Psca (Prostate stem cell antigen) in Mus musculus

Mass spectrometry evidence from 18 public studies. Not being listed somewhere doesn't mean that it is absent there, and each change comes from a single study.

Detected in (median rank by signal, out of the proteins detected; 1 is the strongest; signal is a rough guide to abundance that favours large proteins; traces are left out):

- tear fluid	rank 76 of 1300 (2 studies, 39 to 110)
- stomach	rank 300 of 8000 (2 studies, 150 to 460)
- gastric epithelial cells	rank 330 of 4400 (1 study)
- urine	rank 130 of 500 (6 studies, 75 to 190)
- saliva	rank 610 of 2700 (1 study)
- amniotic fluid	rank 300 of 530 (1 study)
- feces	rank 680 of 990 (1 study)
- pancreatic cancer organoids	rank 1700 of 5100 (1 study)
- small cell lung cancer cells	rank 2000 of 5700 (1 study)
- kidney	rank 3700 of 6300 (2 studies, 3100 to 4300)

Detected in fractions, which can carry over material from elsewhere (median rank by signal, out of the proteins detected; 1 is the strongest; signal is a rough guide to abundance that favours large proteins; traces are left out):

- pancreatic cancer cells, cell surface	rank 130 of 590 (1 study)

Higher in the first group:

- day 17 vs day 15, in amniotic fluid of mouse fetuses: quantified only in day 17 (n=3)
- day 17 vs day 11, in amniotic fluid of mouse fetuses: 7.9-fold (n=3)
- 4 weeks vs 1 week of age, in kidney of C57BL/6J mice: 2.1-fold (n=10)
- hormone pellet (8 weeks) vs untreated, in prostate tissue of mice: 10-fold (n=7)

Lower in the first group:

- corneal abrasion (18 h) vs basal, in Pax6+/+ mice, in tears of adult female mice: 4.6-fold (n=5)
- corneal abrasion (18 h) vs basal, in Pax6+/+ mice, in tears of adult male mice: 3.4-fold (n=5)
- corneal abrasion (18 h) vs basal, in Pax6+/- mutant mice, in tears of adult male mice: 2.3-fold (n=5)
- Pax6+/- mutant vs Pax6+/+ control, basal tears, in tears of adult female mice: 1.7-fold (n=5)
- proximal tubule megalin deletion vs Cre-negative control, before cardiac arrest and CPR, in 24 h urine collections from adult LRP2(fl/fl);apoE-Cre mice: 3.6-fold (n=2)